== LMOD1 LMOD1 protein in Bos taurus [A4IFK3] ==

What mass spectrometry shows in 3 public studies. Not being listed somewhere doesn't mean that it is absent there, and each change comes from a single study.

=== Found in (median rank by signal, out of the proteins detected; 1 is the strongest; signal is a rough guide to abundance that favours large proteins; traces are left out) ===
  arcuate nucleus [no. 2500 of 4300 (1 study)]
  myoblasts [no. 2800 of 4800 (1 study)]

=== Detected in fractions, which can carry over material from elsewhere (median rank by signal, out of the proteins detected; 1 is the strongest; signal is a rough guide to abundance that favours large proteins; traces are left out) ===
  oviduct, decellularized extracellular matrix [no. 700 of 2500 (1 study)]

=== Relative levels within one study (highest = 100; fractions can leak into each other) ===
  ovarian medulla decellularized extracellular matrix 100, oviduct decellularized extracellular matrix 89, ovarian cortex decellularized extracellular matrix 37, endometrium decellularized extracellular matrix 27

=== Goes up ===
  conventional differentiation medium vs undifferentiated myoblasts in myoblast medium, in primary bovine myoblast lines derived from skeletal muscle and expanded in culture: 2.1× (n=2)

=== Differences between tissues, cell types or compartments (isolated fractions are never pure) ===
  endometrium vs oviduct, in Bos taurus decellularized extracellular matrix: 3.3× lower (n=10)
  ovarian cortex vs ovarian medulla, in Bos taurus decellularized extracellular matrix: 2.5× lower (n=10)